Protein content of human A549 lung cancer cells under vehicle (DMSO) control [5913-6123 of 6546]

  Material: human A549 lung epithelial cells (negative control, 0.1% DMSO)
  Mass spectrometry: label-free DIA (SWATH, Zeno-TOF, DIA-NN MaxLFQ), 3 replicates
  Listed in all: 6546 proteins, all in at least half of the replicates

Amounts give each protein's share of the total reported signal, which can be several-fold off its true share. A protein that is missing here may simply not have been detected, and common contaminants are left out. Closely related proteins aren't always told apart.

  Low density lipoprotein receptor adapter protein 1 (LDLRAP1) [Q5SW96]; 7.8 ppm
  Probable proline--tRNA ligase, mitochondrial (PARS2) [Q7L3T8]; 7.8 ppm
  Sacsin (SACS) [Q9NZJ4]; 7.8 ppm
  Stomatin-like protein 1 (STOML1) [Q9UBI4]; 7.8 ppm
  RING finger protein unkempt homolog (UNK) [Q9C0B0]; 7.8 ppm
  KN motif and ankyrin repeat domain-containing protein 1 (KANK1) [Q14678]; 7.8 ppm
  Zinc finger protein with KRAB and SCAN domains 1 (ZKSCAN1) [P17029]; 7.8 ppm
  DNA (cytosine-5)-methyltransferase 3A (DNMT3A) [Q9Y6K1]; 7.8 ppm
  Solute carrier family 25 member 44 (SLC25A44) [Q96H78]; 7.8 ppm
  E3 ubiquitin-protein ligase TRIM38 (TRIM38) [O00635]; 7.8 ppm
  Jupiter microtubule associated homolog 1 (JPT1) [Q9UK76]; 7.8 ppm
  Transcription termination factor 2 (TTF2) [Q9UNY4]; 7.8 ppm
  AP-5 complex subunit sigma-1 (AP5S1) [Q9NUS5]; 7.7 ppm
  Cytochrome P450 4F2 (CYP4F2) [P78329]; 7.7 ppm
  E3 ubiquitin-protein ligase TRIM31 (TRIM31) [Q9BZY9]; 7.7 ppm
  F-box/LRR-repeat protein 15 (FBXL15) [Q9H469]; 7.7 ppm
  Protein mono-ADP-ribosyltransferase PARP12 (PARP12) [Q9H0J9]; 7.7 ppm
  Palmitoyltransferase ZDHHC17 (ZDHHC17) [Q8IUH5]; 7.7 ppm
  Peroxisomal membrane protein PMP34 (SLC25A17) [O43808]; 7.7 ppm
  Ras association domain-containing protein 8 (RASSF8) [Q8NHQ8]; 7.7 ppm
  Inositol-trisphosphate 3-kinase C (ITPKC) [Q96DU7]; 7.7 ppm
  Tyrosine-protein kinase ABL2 (ABL2) [P42684]; 7.7 ppm
  Pantothenate kinase 1 (PANK1) [Q8TE04]; 7.7 ppm
  Cytochrome c oxidase assembly protein COX18, mitochondrial (COX18) [Q8N8Q8]; 7.7 ppm
  Phospholipid-transporting ATPase ABCA3 (ABCA3) [Q99758]; 7.7 ppm
  Hydroxylysine kinase (HYKK) [A2RU49]; 7.7 ppm
  Phosphofurin acidic cluster sorting protein 2 (PACS2) [Q86VP3]; 7.7 ppm
  Histone deacetylase 4 (HDAC4) [P56524]; 7.7 ppm
  Sushi domain-containing protein 2 (SUSD2) [Q9UGT4]; 7.7 ppm
  Ubiquitin carboxyl-terminal hydrolase 32 (USP32) [Q8NFA0]; 7.7 ppm
  Zinc finger protein 280D (ZNF280D) [Q6N043]; 7.7 ppm
  Golgi-associated plant pathogenesis-related protein 1 (GLIPR2) [Q9H4G4]; 7.7 ppm
  BTB/POZ domain-containing protein KCTD5 (KCTD5) [Q9NXV2]; 7.6 ppm
  TBC1 domain family member 20 (TBC1D20) [Q96BZ9]; 7.6 ppm
  FGFR1 oncogene partner 2 (FGFR1OP2) [Q9NVK5]; 7.6 ppm
  Activin receptor type-1B (ACVR1B) [P36896]; 7.6 ppm
  Wings apart-like protein homolog (WAPL) [Q7Z5K2]; 7.6 ppm
  Dedicator of cytokinesis protein 4 (DOCK4) [Q8N1I0]; 7.6 ppm
  Chondroitin sulfate synthase 1 (CHSY1) [Q86X52]; 7.6 ppm
  DNA-directed RNA polymerase I subunit RPA12 (POLR1H) [Q9P1U0]; 7.6 ppm
  Hepatocyte nuclear factor 1-alpha (HNF1A) [P20823]; 7.6 ppm
  CD70 antigen (CD70) [P32970]; 7.6 ppm
  Two pore channel protein 1 (TPCN1) [Q9ULQ1]; 7.6 ppm
  Inactive phospholipase C-like protein 2 (PLCL2) [Q9UPR0]; 7.6 ppm
  Transmembrane protein 168 (TMEM168) [Q9H0V1]; 7.6 ppm
  Epithelial cell adhesion molecule (EPCAM) [P16422]; 7.6 ppm
  Muskelin (MKLN1) [Q9UL63]; 7.6 ppm
  Laminin subunit beta-2 (LAMB2) [P55268]; 7.6 ppm
  Refilin-B (RFLNB) [Q8N5W9]; 7.6 ppm
  Nuclear prelamin A recognition factor (NARF) [Q9UHQ1]; 7.6 ppm
  Golgi reassembly-stacking protein 1 (GORASP1) [Q9BQQ3]; 7.6 ppm
  Protein TASOR 2 (TASOR2) [Q5VWN6]; 7.6 ppm
  Roquin-1 (RC3H1) [Q5TC82]; 7.6 ppm
  Mitogen-activated protein kinase kinase kinase kinase 2 (MAP4K2) [Q12851]; 7.5 ppm
  Peptide chain release factor 1-like, mitochondrial (MTRF1L) [Q9UGC7]; 7.5 ppm
  CCN family member 2 (CCN2) [P29279]; 7.5 ppm
  PAN2-PAN3 deadenylation complex catalytic subunit PAN2 (PAN2) [Q504Q3]; 7.5 ppm
  E3 ubiquitin-protein ligase TRIM11 (TRIM11) [Q96F44]; 7.5 ppm
  N-sulphoglucosamine sulphohydrolase (SGSH) [P51688]; 7.5 ppm
  Eukaryotic translation initiation factor 2-alpha kinase 3 (EIF2AK3) [Q9NZJ5]; 7.5 ppm
  DnaJ homolog subfamily C member 8 (DNAJC8) [O75937]; 7.5 ppm
  Volume-regulated anion channel subunit LRRC8D (LRRC8D) [Q7L1W4]; 7.5 ppm
  Monocyte differentiation antigen CD14 (CD14) [P08571]; 7.5 ppm
  NF-kappa-B inhibitor-interacting Ras-like protein 1 (NKIRAS1) [Q9NYS0]; 7.5 ppm
  Cysteine-rich protein 2 (CRIP2) [P52943]; 7.5 ppm
  Casein kinase I isoform epsilon (CSNK1E) [P49674]; 7.4 ppm
  Bridging integrator 3 (BIN3) [Q9NQY0]; 7.4 ppm
  N-acetylglucosamine-1-phosphodiester alpha-N-acetylglucosaminidase (NAGPA) [Q9UK23]; 7.4 ppm
  Rap guanine nucleotide exchange factor 2 (RAPGEF2) [Q9Y4G8]; 7.4 ppm
  S-adenosyl-L-methionine-dependent tRNA 4-demethylwyosine synthase TYW1 (TYW1) [Q9NV66]; 7.4 ppm
  Phosphatidylinositol 4-kinase type 2-beta (PI4K2B) [Q8TCG2]; 7.4 ppm
  Ubiquitin carboxyl-terminal hydrolase 28 (USP28) [Q96RU2]; 7.4 ppm
  40-kDa huntingtin-associated protein (F8A1) [P23610]; 7.4 ppm
  Serine/threonine/tyrosine-interacting protein (STYX) [Q8WUJ0]; 7.4 ppm
  Importin-13 (IPO13) [O94829]; 7.3 ppm
  Palmdelphin (PALMD) [Q9NP74]; 7.3 ppm
  Trimethyllysine dioxygenase, mitochondrial (TMLHE) [Q9NVH6]; 7.3 ppm
  Tudor domain-containing protein 3 (TDRD3) [Q9H7E2]; 7.3 ppm
  TNF receptor-associated factor 4 (TRAF4) [Q9BUZ4]; 7.3 ppm
  Mid1-interacting protein 1 (MID1IP1) [Q9NPA3]; 7.3 ppm
  DmX-like protein 1 (DMXL1) [Q9Y485]; 7.3 ppm
  Large ribosomal subunit protein uL14m (MRPL14) [Q6P1L8]; 7.3 ppm
  Cobalamin trafficking protein CblD (MMADHC) [Q9H3L0]; 7.3 ppm
  FAD-dependent oxidoreductase domain-containing protein 2 (FOXRED2) [Q8IWF2]; 7.3 ppm
  ADP-ribosylhydrolase ARH1 (ADPRH) [P54922]; 7.3 ppm
  Interleukin-13 receptor subunit alpha-1 (IL13RA1) [P78552]; 7.3 ppm
  1-phosphatidylinositol 4,5-bisphosphate phosphodiesterase eta-1 (PLCH1) [Q4KWH8]; 7.3 ppm
  CCR4-NOT transcription complex subunit 4 (CNOT4) [O95628]; 7.2 ppm
  Spindle assembly abnormal protein 6 homolog (SASS6) [Q6UVJ0]; 7.2 ppm
  Protein-tyrosine kinase 2-beta (PTK2B) [Q14289]; 7.2 ppm
  Transmembrane protein 161A (TMEM161A) [Q9NX61]; 7.2 ppm, seen in 2 of 3
  tRNA-splicing endonuclease subunit Sen2 (TSEN2) [Q8NCE0]; 7.2 ppm
  Transient receptor potential cation channel subfamily M member 4 (TRPM4) [Q8TD43]; 7.2 ppm
  HLA class I histocompatibility antigen, alpha chain E (HLA-E) [P13747]; 7.2 ppm
  E3 ubiquitin-protein ligase TRIM13 (TRIM13) [O60858]; 7.2 ppm, seen in 2 of 3
  Vacuolar protein sorting-associated protein 54 (VPS54) [Q9P1Q0]; 7.2 ppm
  Phosphatidate phosphatase LPIN3 (LPIN3) [Q9BQK8]; 7.2 ppm
  Calcium/calmodulin-dependent protein kinase type 1 (CAMK1) [Q14012]; 7.2 ppm
  Carbonic anhydrase-related protein (CA8) [P35219]; 7.2 ppm
  DENN domain-containing protein 1A (DENND1A) [Q8TEH3]; 7.2 ppm
  Dehydrogenase/reductase SDR family member 13 (DHRS13) [Q6UX07]; 7.2 ppm
  Microtubule cross-linking factor 2 (MTCL2) [O94964]; 7.2 ppm
  Protection of telomeres protein 1 (POT1) [Q9NUX5]; 7.1 ppm
  Protein ARV1 (ARV1) [Q9H2C2]; 7.1 ppm
  F-box only protein 6 (FBXO6) [Q9NRD1]; 7.1 ppm
  Genetic suppressor element 1 (GSE1) [Q14687]; 7.1 ppm
  TSC22 domain family protein 1 (TSC22D1) [Q15714]; 7.1 ppm
  SKA complex subunit 1 (SKA1) [Q96BD8]; 7.1 ppm
  Palmitoyltransferase ZDHHC21 (ZDHHC21) [Q8IVQ6]; 7.1 ppm
  PX domain-containing protein kinase-like protein (PXK) [Q7Z7A4]; 7.1 ppm
  Signal-induced proliferation-associated protein 1 (SIPA1) [Q96FS4]; 7.1 ppm
  Sestrin-2 (SESN2) [P58004]; 7.1 ppm
  Synaptopodin-2 (SYNPO2) [Q9UMS6]; 7.1 ppm
  Lysyl oxidase homolog 2 (LOXL2) [Q9Y4K0]; 7.1 ppm
  Guanine nucleotide exchange protein SMCR8 (SMCR8) [Q8TEV9]; 7.1 ppm
  E3 ubiquitin-protein ligase makorin-1 (MKRN1) [Q9UHC7]; 7.1 ppm
  Ceramide-1-phosphate transfer protein (CPTP) [Q5TA50]; 7.1 ppm, seen in 2 of 3
  Ras association domain-containing protein 7 (RASSF7) [Q02833]; 7.1 ppm
  N6-Methyl-AMP deaminase (MAPDA) [Q6DHV7]; 7.1 ppm
  Caspase-9 (CASP9) [P55211]; 7.1 ppm
  Bridge-like lipid transfer protein family member 3B (BLTP3B) [A0JNW5]; 7.1 ppm
  LHFPL tetraspan subfamily member 2 protein (LHFPL2) [Q6ZUX7]; 7 ppm
  Pleckstrin homology-like domain family B member 1 (PHLDB1) [Q86UU1]; 7 ppm
  E3 ubiquitin-protein ligase Praja-2 (PJA2) [O43164]; 7 ppm
  Phosphatidylinositol 4-phosphate 3-kinase C2 domain-containing subunit beta (PIK3C2B) [O00750]; 7 ppm
  Rho GTPase-activating protein 10 (ARHGAP10) [A1A4S6]; 7 ppm
  Myomegalin (PDE4DIP) [Q5VU43]; 7 ppm
  X-linked retinitis pigmentosa GTPase regulator (RPGR) [Q92834]; 7 ppm
  Protein Shroom3 (SHROOM3) [Q8TF72]; 7 ppm
  Zinc finger protein 385A (ZNF385A) [Q96PM9]; 7 ppm
  GrpE protein homolog 2, mitochondrial (GRPEL2) [Q8TAA5]; 7 ppm
  Overexpressed in colon carcinoma 1 protein (OCC1) [Q8TAD7]; 7 ppm
  Actin remodeling regulator NHS (NHS) [Q6T4R5]; 7 ppm
  CST complex subunit STN1 (STN1) [Q9H668]; 7 ppm
  Spindle and centriole-associated protein 1 (SPICE1) [Q8N0Z3]; 7 ppm
  Inositol polyphosphate-5-phosphatase A (INPP5A) [Q14642]; 7 ppm
  MICAL-like protein 2 (MICALL2) [Q8IY33]; 7 ppm
  Testis-expressed protein 2 (TEX2) [Q8IWB9]; 7 ppm
  Sorting nexin-14 (SNX14) [Q9Y5W7]; 6.9 ppm
  Chromatin assembly factor 1 subunit A (CHAF1A) [Q13111]; 6.9 ppm
  Membralin (TMEM259) [Q4ZIN3]; 6.9 ppm
  Ashwin (C2orf49) [Q9BVC5]; 6.9 ppm
  COMM domain-containing protein 6 (COMMD6) [Q7Z4G1]; 6.9 ppm
  Semaphorin-4G (SEMA4G) [Q9NTN9]; 6.9 ppm
  NEDD4-like E3 ubiquitin-protein ligase WWP2 (WWP2) [O00308]; 6.9 ppm
  ATPase PAAT (PAAT) [Q9H8K7]; 6.9 ppm
  1-phosphatidylinositol 4,5-bisphosphate phosphodiesterase gamma-2 (PLCG2) [P16885]; 6.9 ppm
  RAB6A-GEF complex partner protein 2 (RGP1) [Q92546]; 6.9 ppm
  Interleukin-1 receptor-associated kinase-like 2 (IRAK2) [O43187]; 6.9 ppm
  Myotubularin-related protein 13 (SBF2) [Q86WG5]; 6.9 ppm
  Cell adhesion molecule CEACAM5 (CEACAM5) [P06731]; 6.9 ppm
  Rhotekin (RTKN) [Q9BST9]; 6.9 ppm
  TNF receptor-associated factor 6 (TRAF6) [Q9Y4K3]; 6.9 ppm
  Transforming growth factor beta-2 proprotein (TGFB2) [P61812]; 6.9 ppm
  Box C/D snoRNA protein 1 (ZNHIT6) [Q9NWK9]; 6.8 ppm
  F-box only protein 4 (FBXO4) [Q9UKT5]; 6.8 ppm
  CMP-N-acetylneuraminate-beta-galactosamide-alpha-2,3-sialyltransferase 1 (ST3GAL1) [Q11201]; 6.8 ppm
  Low-density lipoprotein receptor-related protein 5 (LRP5) [O75197]; 6.8 ppm
  Serine/Arginine-related protein 53 (RSRC1) [Q96IZ7]; 6.8 ppm
  Protein phosphatase EYA3 (EYA3) [Q99504]; 6.8 ppm
  Ankyrin repeat and SAM domain-containing protein 1A (ANKS1A) [Q92625]; 6.8 ppm
  FGGY carbohydrate kinase domain-containing protein (FGGY) [Q96C11]; 6.8 ppm
  Protein eva-1 homolog C (EVA1C) [P58658]; 6.8 ppm
  Sphingomyelin phosphodiesterase 2 (SMPD2) [O60906]; 6.8 ppm
  MORC family CW-type zinc finger protein 3 (MORC3) [Q14149]; 6.8 ppm
  Methylenetetrahydrofolate reductase (NADPH) (MTHFR) [P42898]; 6.8 ppm
  Mitogen-activated protein kinase 8 (MAPK8) [P45983]; 6.7 ppm
  ER degradation-enhancing alpha-mannosidase-like protein 2 (EDEM2) [Q9BV94]; 6.7 ppm
  Cyclic AMP-dependent transcription factor ATF-2 (ATF2) [P15336]; 6.7 ppm
  Calmodulin-lysine N-methyltransferase (CAMKMT) [Q7Z624]; 6.7 ppm
  Tyrosine-protein phosphatase non-receptor type 3 (PTPN3) [P26045]; 6.7 ppm
  Receptor-interacting serine/threonine-protein kinase 4 (RIPK4) [P57078]; 6.7 ppm
  Ras GTPase-activating protein 2 (RASA2) [Q15283]; 6.7 ppm
  Protein yippee-like 5 (YPEL5) [P62699]; 6.7 ppm
  Sphingomyelin phosphodiesterase (SMPD1) [P17405]; 6.7 ppm
  Ras-specific guanine nucleotide-releasing factor RalGPS2 (RALGPS2) [Q86X27]; 6.7 ppm
  Hamartin (TSC1) [Q92574]; 6.7 ppm
  AN1-type zinc finger protein 1 (ZFAND1) [Q8TCF1]; 6.7 ppm
  Syntaxin-2 (STX2) [P32856]; 6.6 ppm
  Lysosomal cobalamin transporter ABCD4 (ABCD4) [O14678]; 6.6 ppm
  Intraflagellar transport protein 20 homolog (IFT20) [Q8IY31]; 6.6 ppm
  Ras-responsive element-binding protein 1 (RREB1) [Q92766]; 6.6 ppm
  Folliculin-interacting protein 1 (FNIP1) [Q8TF40]; 6.6 ppm
  Caskin-2 (CASKIN2) [Q8WXE0]; 6.6 ppm
  Receptor-type tyrosine-protein phosphatase gamma (PTPRG) [P23470]; 6.6 ppm
  Zinc finger and BTB domain-containing protein 11 (ZBTB11) [O95625]; 6.6 ppm
  Cell adhesion molecule 4 (CADM4) [Q8NFZ8]; 6.6 ppm
  Cyclin-A2 (CCNA2) [P20248]; 6.6 ppm
  Breast carcinoma-amplified sequence 1 (BCAS1) [O75363]; 6.6 ppm
  Inactive tyrosine-protein kinase transmembrane receptor ROR1 (ROR1) [Q01973]; 6.6 ppm
  Mediator of RNA polymerase II transcription subunit 21 (MED21) [Q13503]; 6.6 ppm
  RNA-binding protein 20 (RBM20) [Q5T481]; 6.6 ppm
  Tyrosine-protein kinase Fer (FER) [P16591]; 6.6 ppm
  52 kDa repressor of the inhibitor of the protein kinase (THAP12) [O43422]; 6.6 ppm
  Protein unc-13 homolog B (UNC13B) [O14795]; 6.6 ppm
  Maltase-glucoamylase (MGAM) [O43451]; 6.6 ppm
  Homeobox protein TGIF2 (TGIF2) [Q9GZN2]; 6.6 ppm
  Arf-GAP with Rho-GAP domain, ANK repeat and PH domain-containing protein 3 (ARAP3) [Q8WWN8]; 6.6 ppm
  DNA dC->dU-editing enzyme APOBEC-3F (APOBEC3F) [Q8IUX4]; 6.6 ppm
  Uracil phosphoribosyltransferase homolog (UPRT) [Q96BW1]; 6.6 ppm
  Nuclear receptor coactivator 2 (NCOA2) [Q15596]; 6.6 ppm
  GTP cyclohydrolase 1 feedback regulatory protein (GCHFR) [P30047]; 6.5 ppm, seen in 2 of 3
  BAG family molecular chaperone regulator 3 (BAG3) [O95817]; 6.5 ppm
  Bombesin receptor-activated protein C6orf89 (C6orf89) [Q6UWU4]; 6.5 ppm
  Nischarin (NISCH) [Q9Y2I1]; 6.5 ppm
  Mitoguardin 1 (MIGA1) [Q8NAN2]; 6.5 ppm
  Cyclin-Y-like protein 1 (CCNYL1) [Q8N7R7]; 6.5 ppm
  Copine-4 (CPNE4) [Q96A23]; 6.5 ppm
  Chondroitin sulfate glucuronyltransferase (CHPF2) [Q9P2E5]; 6.5 ppm
  Transmembrane protein 50A (TMEM50A) [O95807]; 6.5 ppm
  MICOS complex subunit MIC25 (CHCHD6) [Q9BRQ6]; 6.5 ppm